# MGAL_10B017043 – Cell division control protein 42, Mytilus galloprovincialis [A0A8B6BFM8]

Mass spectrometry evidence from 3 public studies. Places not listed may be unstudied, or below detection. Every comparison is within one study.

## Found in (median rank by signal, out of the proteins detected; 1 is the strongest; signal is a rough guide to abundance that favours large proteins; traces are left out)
- gill — no. 700 of 3600 (1 study)
- hemocytes — no. 590 of 1100 (1 study)
- oocytes — no. 1000 of 2700 (1 study)